# Labeo rohita ROHU_026585 (Decorin)

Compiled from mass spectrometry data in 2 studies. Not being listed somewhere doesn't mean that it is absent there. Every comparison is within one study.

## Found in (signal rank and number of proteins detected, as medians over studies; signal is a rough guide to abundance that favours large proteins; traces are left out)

  kidney (Labeo rohita with Edwardsiella tarda) — #64 of 660 (1 study)
  kidney — #100 of 820 (1 study)
  intestine — #180 of 2000 (1 study)